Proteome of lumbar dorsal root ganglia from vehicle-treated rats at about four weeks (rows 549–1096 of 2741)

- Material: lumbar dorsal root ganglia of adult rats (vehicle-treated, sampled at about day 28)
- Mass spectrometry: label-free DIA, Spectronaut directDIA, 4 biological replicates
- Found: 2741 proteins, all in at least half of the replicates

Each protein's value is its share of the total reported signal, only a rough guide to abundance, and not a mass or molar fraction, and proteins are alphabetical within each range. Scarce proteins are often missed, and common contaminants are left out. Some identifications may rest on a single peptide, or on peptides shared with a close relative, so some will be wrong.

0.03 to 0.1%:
- Aars1
- Acat1
- Actr3
- Add3
- Anp32b
- Ap2b1
- Aspn
- Auh
- Camk2g
- Capns1
- Capza1
- Cdc42
- Copa
- Copb2
- Cpne6
- Cpq
- Ctnna1
- Cyb5r3
- Cyc1
- Dctn1
- Ddost
- Dstn
- F1LU03 – Uncharacterized protein
- Fetub
- Fkbp4
- Ganab
- Gsta3
- H1-1
- Hist3h2ba
- Idh3B
- Itgb1
- Klc1
- Lmnb1
- LOC100912618
- Mag
- Maoa
- Map2
- Mgll
- Mgst1
- Nacad
- Nars
- Ncam1
- Ndufa13
- Ndufa7
- Ndufb5
- Ndufv2
- Npm1
- Pc
- Pgd
- Pgrmc1
- Ppa1
- Ppp2cb
- Psma1
- Ptgds
- Rab1b
- Rab6a
- Rdh14
- Rpl3
- Rpl5
- Rpl8
- Rps12
- Rps3a
- Rps5
- Rps7
- Sacs
- Scn7a
- Septin2
- Sfpq
- Sgcd
- Slc25a1
- Sorbs1
- Sorbs2
- Spta1
- Ssr4
- Surf4
- Syncrip
- Tln2
- Tpm1
- Tpm3
- Tpm4
- Tufm
- Ube2d3/Ube2d2
- Vwa1
- Wars1

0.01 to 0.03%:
- A0A0G2JWZ2 – Amine oxidase
- A0A0U1RRT8 – Septin 6
- Abcb1
- Abhd12
- Abhd14b
- Abraxas2
- Acadm
- Acadvl
- Acat2
- Acot2
- Acsbg1
- Acsf2
- Actn1
- Actr1b
- Actr2
- Acy1a
- Adh5
- Adss
- Afm
- Agl
- Ahsa1
- Aimp2
- Ak3
- Akap12
- Akr7a2
- Alcam
- Aldh3a2
- Aldh4a1
- Aldh7a1
- Aldh9a1
- Alyref
- Ambp
- Anp32a
- Anxa11
- Anxa3
- Anxa7
- Ap2a1
- Ap2a2
- Ap2m1
- Ap2s1
- Apoa1
- Aprt
- Arcn1
- Arf5
- Arl8a
- Arl8b
- Arpc2
- Arpc5
- Arvcf
- Asah1
- Aspa
- Atp2b1
- Atp5mk
- Atp5pd
- Atp6v1e1
- B2m
- Bcam
- Bcap31
- Bcat2
- Bpgm
- C1qbp
- C4
- Ca2
- Cadm3
- Cadps
- Calcoco1
- Cald1
- Calu
- Capn1
- Caprin1
- Cavin2
- Cd47
- Cdc37
- Cdh1
- Cds2
- Cfh
- Cfl2
- Chchd3
- Chdh
- Cirbp
- Ckap4
- Clic4
- Cnbp
- Cndp2
- Cnn1
- Cnn3
- Cnpy2
- Cnrip1
- Col1a2
- Col4a1
- Col4a2
- Col5a1
- Copb1
- Cops3
- Cops4
- Copz1
- Cotl1
- Cox5a
- Cpne3
- Cr1l
- Cstb
- Ctsh
- Ctsl
- Cttn
- Cyb5a
- Cyb5r1
- Dag1
- Dbn1
- Dbnl
- Dclk1
- Dctn2
- Ddb1
- Ddx1
- Ddx39b
- Ddx5
- Ddx6
- Dhcr7
- Dhx30
- Dhx9
- Dlst
- Dnm1l
- Dnm3
- Dnpep
- Dpp7
- Dpt
- Dpysl4
- Drp2
- Dusp15
- Dync1li1
- Dync1li2
- Dynlt3
- Ech1
- Echs1
- Eef1e1
- Ehd3
- Ehd4
- Eif2s1
- Eif2s3
- Eif3a
- Eif3b
- Eif3c
- Eif3d
- Eif4a1
- Eif4g1
- Eif4h
- Eif5a
- Eif5a2
- Elavl4
- Elmo1
- Elob
- Emb
- Emc1
- Emc2
- Eml2
- Eno3
- Entpd2
- Erlin2
- Ero1a
- Erp44
- Esd
- F13a1
- F2
- Fbln5
- Fbn1
- Fdps
- Fermt2
- Fkbp8
- Flnc
- Flot1
- Flot2
- Fscn1
- Fxr1
- Fxr2
- G3bp1
- G3bp2
- G6pdx
- Gars1
- Gclm
- Gdap1
- Get3
- Glod4
- Gls
- Glul
- Gmpr
- Gna11
- Gnas
- Gpd1l
- Gpx1
- Gpx3
- Gpx4
- Gsta4
- Gstm7
- Gsto1
- Gstt2
- Gstt3
- Gyg1
- Hars
- Hdlbp
- Hepacam
- Hibadh
- Hint1
- Hint2
- Hmgb1
- Hnrnpab
- Hnrnph2
- Hp1bp3
- Hprt1
- Hrg
- Hsd17b12
- Hsdl2
- Hspa4l
- Idh2
- Ilk
- Impa1
- Iqgap1
- Itga7
- Itih3
- Itih4
- Itm2b
- Itpr3
- Ivd
- Kcnj10
- Kif1a
- Kif21a
- Kif3a
- Kif5b
- Kpnb1
- Kras
- Ktn1
- Lap3
- Letm1
- Lgals5
- Lin7c
- LOC100362738
- LOC100911361
- LOC100912481
- LOC103690005
- LOC681410
- Lrpprc
- Lss
- Lta4h
- M0RA79 – Uncharacterized protein
- M6pr
- Map6
- Map7d2
- Mapre3
- Mapt
- Mat2a
- Matr3
- Mcam
- Mgst3
- Mob4
- Mogs
- Mpc2
- Mpp6
- Mt-co2
- Mtch2
- Mvp
- Myh10
- Myh14
- Myl9
- Nap1l1
- Nap1l4
- Napb
- Ncdn
- Ndrg2
- Ndufa10
- Ndufa12
- Ndufa8
- Ndufa9
- Ndufb4
- Ndufb7
- Ndufs2
- Ndufs4
- Ndufs5
- Ndufs7
- Ndufs8
- Necap1
- Nedd4
- Nes
- Nherf1
- Niban1
- Nipsnap2
- Nomo1
- Nono
- Npepps
- Nptn
- Nsfl1c
- Nudc
- Nudt3
- Ola1
- Ostf1
- Otub1
- P08932 – T-kininogen 2
- P20762 – Ig gamma-2C chain C region
- P20767 – Ig lambda-2 chain C region
- Pa2g4
- Padi2
- Pafah1b1
- Paics
- Parva
- Pcmt1
- Pcyox1
- Pcyox1l
- Pdap1
- Pdcd6ip
- Pea15
- Pgm1
- Phf24
- Phyhipl
- Pld3
- Plekhb1
- Plpp3
- Pls3
- Pnp
- Ppp1ca
- Ppp1r7
- Ppt1
- Praf2
- Prdx4
- Prkca
- Prkcsh
- Prnp
- Prps1
- Psap
- Psma2
- Psma3
- Psma5
- Psma6
- Psmb4
- Psmb5
- Psmb6
- Psmc1
- Psmc2
- Psmc3
- Psmd1
- Psmd11
- Psmd13
- Psmd14
- Psmd2
- Psmd3
- Psmf1
- Ptdss1
- Ptpa
- Purb
- Purg
- Qdpr
- Rab14
- Rab18
- Rab4b
- Rab5c
- Raly
- Ranbp1
- Rap1b
- Rbms3
- Rcc2
- Rcn1
- Reep5
- Rheb
- Rhoc
- Rnh1
- Rpl19
- Rpl32
- Rpl35a
- Rpl37a
- Rplp2
- Rps10
- Rps24
- Rps27
- Rras
- Rsu1
- RT1-A1
- Rtcb
- Rtn1
- S100b
- Sacm1l
- Samm50
- Sars
- Sbspon
- Scp2
- Sdhb
- Sec22b
- Sec31a
- Sec61a2
- Septin7
- Septin9
- Serbp1
- Serpinb1a
- Serpinc1
- Serpinf2
- Set
- Sh3bgrl
- Sh3bgrl3
- Skp1
- Slc25a11
- Slc25a20
- Slc2a1
- Slc3a2
- Slc44a1
- Slc44a2
- Sncb
- Snrpb/Snrpn
- Snrpd2
- Snrpd3
- Snx3
- Sparc
- Sqor
- Sri
- Srsf5
- Stim2
- Stt3a
- Stx12
- Sub1
- Suclg1
- Sugt1
- Susd2
- Synj1
- Tagln3
- Tardbp
- Tars1
- Tfg
- Thbs1
- Them6
- Tmed10
- Tmed2
- Tmem35a
- Tmem65
- Tmod1
- Tmod2
- Tmpo
- Tmx2
- Tnc
- Tns1
- Tom1l2
- Tomm34
- Tpp2
- Tpt1
- Tra2b
- Trap1
- Trim28
- Tsn
- Tst
- Twf1
- Txnl1
- Ube2k
- Ube2m
- Ube2o
- Ube4b
- Ublcp1
- Ufd1
- Uqcr10
- Uqcrfs1
- Uso1
- Usp14
- Utrn
- Vapb
- Vps29
- Vps35
- Vsnl1
- Vwa5a
- Wbp2
- Xpnpep1
- Ybx1
- Ywhab